Title: CLN8 Protein CLN8 in Homo sapiens [Q9UBY8]

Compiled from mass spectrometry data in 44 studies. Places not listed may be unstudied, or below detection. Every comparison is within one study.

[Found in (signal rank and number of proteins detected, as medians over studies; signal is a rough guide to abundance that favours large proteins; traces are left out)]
OV231 cells | rank 3100 of 7200 (1 study)
iPSC-derived macrophages | rank 3800 of 9100 (1 study)
iPSC-derived endothelial cells | rank 3400 of 6700 (1 study)
myocardium | rank 3300 of 6000 (1 study)
substantia nigra | rank 3300 of 5200 (1 study)
monocyte-derived macrophages | rank 3700 of 5700 (3 studies, 2700 to 4600)
HT-1080 cells | rank 4700 of 8900 (1 study)
2-cell embryo | rank 3900 of 6100 (1 study)
microglia | rank 4300 of 7200 (1 study)
anterior lens capsule | rank 3800 of 5500 (1 study)
MCF7 cells | rank 4200 of 6600 (1 study)
CD4+ T cells | rank 4600 of 7700 (1 study)
exocrine pancreas | rank 4400 of 6700 (1 study)
A549 cells | rank 4900 of 8100 (3 studies, 2500 to 6500)
HFFF-TERT fibroblasts (Homo sapiens with Human betaherpesvirus 5) | rank 4300 of 6200 (1 study)
cerebral organoids | rank 5000 of 7800 (1 study)
iPSC-derived dopaminergic neurons | rank 5400 of 8800 (1 study)
OVCAR-3 cells | rank 4900 of 7300 (1 study)
T-REx-293 cells | rank 5600 of 8900 (1 study)
LNCaP cells | rank 5700 of 8800 (1 study)
SH-SY5Y cells | rank 5900 of 8900 (2 studies, 5300 to 6500)
HEK293 Flp-In cells | rank 5900 of 8400 (1 study)
trophectoderm-like cells | rank 6000 of 8600 (1 study)

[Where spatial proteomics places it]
endoplasmic reticulum membrane | HEK293 cells
endoplasmic reticulum, including peroxisome | U251 cells
endoplasmic reticulum | HEK293 cells

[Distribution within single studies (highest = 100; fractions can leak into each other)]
MCF7 cells 100, BT-549 cells 96, LCC2 cells 76, HCC1187 cells 68, down to SK-BR-3 cells 43
Kasumi-10 cells 100, TALL-104 cells 58, A3 cells 55, MOLT-3 cells 48, down to COG-LL-332h cells 11
fractions of MDA-MB-231 cells: large extracellular vesicles 100, motile vesicles 60, blebbisomes 26, small extracellular vesicles 4

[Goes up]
human 1BR3-hTERT immortalized fibroblasts | 6 Gy irradiation (48 h) vs untreated, in PBRM1 knockout cells | 1.4-fold (n=2)
human A549 lung adenocarcinoma cells | bleomycin (60 ug/mL, 72 h) vs DMSO control | 2.2-fold (n=5)
patient-derived GNS166 glioma stem cells cultured as adherent neural stem cell cultures | 5 µM FRB44 vs untreated | 1.7-fold (n=4)
patient-derived GNS166 glioma stem cells cultured as adherent neural stem cell cultures | 5 µM FRB56 vs untreated | 1.5-fold (n=4)
human HMC3 microglial cells | Torin2 (24 h) vs DMSO | 1.6-fold (n=3)
human HT-1080 fibrosarcoma cells | elesclomol with CuCl2 vs vehicle (DMSO) | 1.3-fold (n=3)
human HT29 colorectal cancer cells | PHD2 and GSTP1 double knockout vs control | 1.6-fold (n=3)
human induced pluripotent stem cells differentiated into keratinocytes in culture | day 17 of differentiation vs day 0 | 2.1-fold (n=5)
human Ff-I01 iPSCs differentiated into hepatocyte-like cells in 2D culture | day 4 of differentiation vs day 0 iPSCs | 9.8-fold (n=2)
human Ff-I01 iPSCs differentiated into hepatocyte-like cells in 2D culture | day 7 of differentiation vs day 0 iPSCs | 10-fold (n=3)
human Ff-I01 iPSCs differentiated into hepatocyte-like cells in 2D culture | day 9 of differentiation vs day 0 iPSCs | 6.8-fold (n=3)
human Ff-I01 iPSCs differentiated into hepatocyte-like cells in 2D culture | day 11 of differentiation vs day 0 iPSCs | 5.3-fold (n=3); this study has 3 more such comparisons
mitochondria isolated from human MCF-7 cells | hypoxia (1% O2) vs normoxia | 3-fold
human ReNcell neural stem cells differentiated into neurons | day 18 vs day 0 of neuronal induction, 2D culture | 1.9-fold (n=2)
human SH-SY5Y neuroblastoma cells | differentiation for 10 days vs undifferentiated, wild type | 1.9-fold (n=3)
human WI-38 fibroblast cells | aging vs control | 2.2-fold

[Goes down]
human Calu-3 lung adenocarcinoma cells | ancestral SARS-CoV-2 (7 days) vs UV-inactivated ancestral virus | 1.4-fold (n=3)
human Calu-3 lung adenocarcinoma cells | ancestral SARS-CoV-2 (7 days) vs not infected | 1.4-fold (n=3)
human Calu-3 lung adenocarcinoma cells | alpha variant SARS-CoV-2 (7 days) vs not infected | 1.4-fold (n=3)
human induced pluripotent stem cells differentiated into keratinocytes in culture | passage 0 vs day 17 of differentiation | 2.3-fold (n=5)